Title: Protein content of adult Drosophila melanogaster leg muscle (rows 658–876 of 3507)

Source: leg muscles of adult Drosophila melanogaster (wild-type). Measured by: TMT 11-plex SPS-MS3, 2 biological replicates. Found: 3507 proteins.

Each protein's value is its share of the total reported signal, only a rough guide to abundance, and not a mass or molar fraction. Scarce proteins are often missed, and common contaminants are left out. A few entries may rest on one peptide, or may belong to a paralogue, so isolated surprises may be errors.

• Eaat1, Amino acid transporter  0.027%
• NimB2, HL01444p  0.027%
• par-1, Non-specific serine/threonine protein kinase  0.027%
• 26-29-p, 26-29kD-proteinase  0.027%
• Paics, Ade5, isoform B  0.027%
• Dmel\CG30122, Uncharacterized protein, isoform C  0.027%
• tau, Microtubule-associated protein  0.027%
• tn, GH06739p  0.027%
• Dmel\CG4598, Enoyl-CoA delta isomerase 1, mitochondrial  0.027%
• Dmel\CG1532, Uncharacterized protein, isoform A  0.026%
• Egm, Complex I assembly factor Egm, mitochondrial  0.026%
• EndoGI, Endonuclease G inhibitor, isoform A  0.026%
• CT16187, 3-hydroxyisobutyryl-CoA hydrolase, mitochondrial  0.026%
• scrib, Scribbled, isoform O  0.026%
• Nsf2, N-ethylmaleimide-sensitive factor 2, isoform B  0.026%
• Hrb98DE-RA, LD46071p  0.026%
• Dmel\CG1236, Glyoxylate reductase/hydroxypyruvate reductase  0.026%
• yellow-b, Protein yellow  0.026%
• clu, Protein clueless  0.026%
• Stoml2, SD03319p  0.026%
• Dmel\CG1136, GH27759p  0.026%
• CG6767, RH41633p  0.026%
• anon-WO02059370.23, RE58324p  0.026%
• Dmel\CG3164, Uncharacterized protein, isoform B  0.026%
• Spn42Da, Serpin 4  0.026%
• Vps60, Vacuolar protein sorting 60, isoform B  0.026%
• cathD, CathD, isoform A  0.026%
• Nepl21, Neprilysin-like 21  0.026%
• Txl, AT08565p  0.026%
• Dmel\CG9577, Delta(3,5)-Delta(2,4)-dienoyl-CoA isomerase, mitochondrial  0.025%
• eEF1beta, Eukaryotic translation elongation factor 1 beta, isoform C  0.025%
• Rpn5, GH11341p  0.025%
• ttm50, Mitochondrial import inner membrane translocase subunit TIM50  0.025%
• Dmel\CG8507, LD29322p  0.025%
• Uev1A, RH13862p  0.025%
• SerRS, serine--tRNA ligase  0.025%
• His2A:CG33859, Histone H2A  0.025%
• Hibadh, 3-hydroxyisobutyrate dehydrogenase, mitochondrial  0.025%
• Dmel\CG5903, MICOS complex subunit  0.025%
• Dmel\CG1440, Bleomycin hydrolase  0.025%
• Fer1HCH, Ferritin heavy chain  0.025%
• CG9603-RA, MIP15419p  0.025%
• A0A1B2AJ92, MICOS complex subunit MIC13  0.025%
• B52, B52, isoform O  0.025%
• A0A1B2AIV9, GEO09472p1  0.025%
• Dmel\CG11474, Sugar phosphate phosphatase  0.025%
• Usp14, Ubiquitin carboxyl-terminal hydrolase  0.024%
• A0A1B3Q3R0, GEO09668p1  0.024%
• tnc, Tenectin isoform 1  0.024%
• Dmel\CG17127, Uncharacterized protein, isoform A  0.024%
• hts-RF, MIP03122p  0.024%
• stck, LIM domain-containing protein  0.024%
• Dmel\CG7766, Phosphorylase b kinase regulatory subunit  0.024%
• HINT1, Histidine triad nucleotide binding protein 1, isoform A  0.024%
• Tom70, FI03495p  0.024%
• rump, FI21236p1  0.024%
• mEFTu2, Elongation factor Tu, mitochondrial  0.024%
• Tom40, Translocase of outer membrane 40, isoform C  0.024%
• RpS15Aa, GEO07866p1  0.024%
• Cpr62Bb, Cuticular protein 62Bb, isoform A  0.024%
• RpS13, Small ribosomal subunit protein uS15  0.024%
• Dmel\CG1441, Fatty acyl-CoA reductase  0.024%
• Rap1, Rap1 GTPase, isoform B  0.024%
• Aralar, Electrogenic aspartate/glutamate antiporter Aralar, mitochondrial  0.024%
• Gclm, GCS light chain  0.024%
• Arf102F, ADP ribosylation factor at 102F, isoform B  0.024%
• Dek, Dek, isoform B  0.024%
• Dmel\CG8778, SD19268p  0.024%
• Arf79F, ADP ribosylation factor at 79F, isoform J  0.024%
• udt, LD32918p  0.024%
• Rpn9, 26S proteasome regulatory complex subunit p39A  0.024%
• mod, Modulo, isoform C  0.024%
• ACC, Acetyl-CoA carboxylase, isoform A  0.023%
• Dmel\CG1907, Mitochondrial 2-oxoglutarate/malate carrier protein  0.023%
• FOHSDR, GH01837p  0.023%
• Pld3, GM01519p  0.023%
• ATP6AP2, ATPase H(+)-transporting accessory protein 2  0.023%
• cib, Ciboulot, isoform A  0.023%
• Roe1-RA, GrpE protein homolog  0.023%
• Gss2, Glutathione synthetase  0.023%
• EG:22E5.5, SD06560p  0.023%
• SdhC, RH44771p  0.023%
• RpL28, Large ribosomal subunit protein eL28  0.023%
• A0A1B2AKN7, GEO07788p1  0.023%
• Dmel\CG9281, ATP-binding cassette sub-family F member 2  0.023%
• yellow-e, RE55542p  0.023%
• Dmel\CG9231, Uncharacterized protein, isoform B  0.023%
• Lac-RB, FI09235p  0.023%
• sea, Citrate transport protein  0.023%
• cpb, F-actin-capping protein subunit beta  0.023%
• AspRS, Aspartyl-tRNA synthetase, isoform A  0.023%
• sgll, Sugarlethal, isoform B  0.023%
• Dhrs4, Dehydrogenase/reductase 4  0.023%
• Gart, Trifunctional purine biosynthetic protein adenosine-3  0.023%
• CT27394, GEO08256p1  0.023%
• CG10340, GM04207p  0.023%
• RpS10b-RB, RH14172p  0.023%
• Prosbeta4, Proteasome subunit beta  0.023%
• fon, Fondue, isoform B  0.023%
• NUAK, Nuak family kinase, isoform E  0.023%
• ics, Icarus, isoform A  0.023%
• SdhBL, Succinate dehydrogenase [ubiquinone] iron-sulfur subunit, mitochondrial  0.023%
• anon-EST:fe2C9, Uncharacterized protein, isoform D  0.023%
• Ptcd3, Small ribosomal subunit protein mS39  0.023%
• Sec61alpha-RA, LP19279p  0.022%
• Spase25, Signal peptidase complex subunit 2  0.022%
• CG6459, CG6459 protein  0.022%
• TpnC73F, Troponin C at 73F, isoform C  0.022%
• CT16527, GH04232p  0.022%
• Oscillin, Glucosamine-6-phosphate isomerase  0.022%
• CG3760-RA, FI20107p1  0.022%
• for, cGMP-dependent protein kinase  0.022%
• Q1EBX5, IP15855p  0.022%
• Dmel\CG14933, GH09228p1  0.022%
• Eb1, Eb1, isoform E  0.022%
• Dmel\CG13850, GH07286p  0.022%
• Ciz1, Ciz1 zinc finger protein, isoform A  0.022%
• alpha-Adaptin-RB, AP-2 complex subunit alpha  0.022%
• l(2)k09913, Lethal (2) k09913, isoform D  0.022%
• kst, Karst, isoform E  0.022%
• ATPsynCF6, ATP synthase-coupling factor 6, mitochondrial  0.022%
• Lasp, Lasp, isoform C  0.022%
• ND-B18, NADH dehydrogenase [ubiquinone] 1 beta subcomplex subunit 7  0.022%
• levy, Levy, isoform A  0.022%
• Mo25, Mo25, isoform B  0.022%
• AcCoAS, Acetyl-coenzyme A synthetase  0.022%
• Clc, Clathrin light chain  0.022%
• Ubc10, Ubiquitin-conjugating enzyme E2-18 kDa  0.022%
• Sgt, LD24721p  0.022%
• mRpL12, GM03767p  0.022%
• A0A1B2AK09, GEO13293p1  0.022%
• RpL11, Ribosomal protein L11, isoform B  0.022%
• YME1L, ATP-dependent zinc metalloprotease YME1L  0.022%
• Dmel\CG7675, Uncharacterized protein, isoform B  0.021%
• Rpn8, Regulatory particle non-ATPase 8, isoform C  0.021%
• L2HGDH, L-2-hydroxyglutarate dehydrogenase, mitochondrial  0.021%
• Nt5b, 5' nucleotidase B, isoform E  0.021%
• ND-ACP, Acyl carrier protein  0.021%
• Ak3, GTP:AMP phosphotransferase, mitochondrial  0.021%
• Eip55E, Eip55E, isoform A  0.021%
• mRpL46, Mitochondrial ribosomal protein L46  0.021%
• Dmel\CG13220, GEO09659p1  0.021%
• HmgD, CG17950-PA  0.021%
• Pex19, Peroxin 19, isoform A  0.021%
• Grx3, LD40224p  0.021%
• eIF4B, Eukaryotic initiation factor 4B  0.021%
• Acsf2, Medium-chain acyl-CoA ligase ACSF2, mitochondrial  0.021%
• ATP8, ATPase 8  0.021%
• cPges, Cytosolic Prostaglandin E synthase  0.021%
• Kap-alpha3, Karyopherin alpha 3  0.021%
• RpL27, 60S ribosomal protein L27  0.021%
• Aats-lys-RC, Lysine--tRNA ligase  0.021%
• Rab7, Ras-related protein Rab7  0.021%
• CG4975-RB, SD16468p2  0.021%
• MKP-like, Dual specificity protein phosphatase  0.021%
• CHOp24, CHOp24, isoform A  0.021%
• Sec31, Protein transport protein Sec31A  0.021%
• nahoda, Nahoda protein  0.021%
• CG17108, GH24939p  0.021%
• Pdpr, RE39339p  0.021%
• Spn55B, SD11922p  0.021%
• ACAT, Acetyl-CoA acetyltransferase 2  0.021%
• Aats-val-RA, Valine--tRNA ligase  0.021%
• FK506-bp2-RA, Peptidylprolyl isomerase  0.021%
• und, Methionine aminopeptidase 2  0.021%
• nst, Phosphoacetylglucosamine mutase  0.021%
• glo, AT27789p  0.021%
• Dmel\CG4538, Caseinolytic protease chaperone subunit, isoform C  0.02%
• Dmel\CG9331, Glyoxylate reductase/hydroxypyruvate reductase  0.02%
• BEST:GH09055, Zinc carboxypeptidase A 1  0.02%
• CT9987, GH07301p  0.02%
• cl, Clot protein  0.02%
• Rpn12, 26S proteasome regulatory complex subunit p30  0.02%
• Kyat, FI04487p  0.02%
• Vta1, Vacuolar protein sorting-associated protein VTA1 homolog  0.02%
• fau-RB, GH08754p  0.02%
• Pfdn2, Prefoldin 2, isoform B  0.02%
• Pp2B-14D, Serine/threonine-protein phosphatase  0.02%
• EndoA, Endophilin-A  0.02%
• AsnRS, Asparaginyl-tRNA synthetase, isoform A  0.02%
• Synd, LD46328p  0.02%
• Henna, Henna mutant bp  0.02%
• Ugt37D1, FI03416p  0.02%
• Dmel\CG43346, LD39232p2  0.02%
• CG32694-RB, GH07187p  0.02%
• qsm, GH08941p  0.02%
• CG8446-RE, FI15274p1  0.02%
• ATPsynC, ATP synthase, subunit C, isoform A  0.02%
• alpha-Est7, Carboxylic ester hydrolase  0.02%
• lig, Lingerer, isoform L  0.02%
• Coa7, Uncharacterized protein, isoform C  0.02%
• HmgZ, HMG protein Z, isoform C  0.02%
• Dmel\CG4984, FI18012p1  0.02%
• AIF, Apoptosis inducing factor, isoform C  0.02%
• spp, Signal peptide peptidase  0.02%
• CG1560, CG1560  0.02%
• Ubi-p63E, D.melanogaster ubiquitin  0.02%
• Rab35, LD28840p  0.02%
• Naam, nicotinamidase  0.02%
• HisRS, histidine--tRNA ligase  0.02%
• dpld, Cytochrome b5  0.02%
• Ca-alpha1D, Voltage-dependent L-type calcium channel subunit alpha  0.02%
• Karybeta3, FI07923p  0.02%
• RpS23, Small ribosomal subunit protein uS12  0.02%
• BcDNA:RE18604, Uncharacterized protein, isoform J  0.02%
• whd, carnitine O-palmitoyltransferase  0.02%
• Mlc-c, Myosin light chain cytoplasmic, isoform B  0.02%
• Rpn10, Regulatory particle non-ATPase 10, isoform B  0.02%
• BcDNA:RH27395, Uncharacterized protein, isoform B  0.02%
• lqf, Liquid facets, isoform G  0.019%
• Cpr66Cb, Cuticular protein 66Cb  0.019%
• Dmel\CG11050, 5'-deoxynucleotidase HDDC2  0.019%
• bic, Transcription factor BTF3  0.019%
• EloB, Elongin B  0.019%
• A0A1B2AIV7, GEO11454p1  0.019%
• A0A1B2AK36, GEO08428p1  0.019%
• Nt5c, FI20020p1  0.019%
• anon-EST:Posey161, GEO07179p1  0.019%
• Dmel\CG17919, GH14494p  0.019%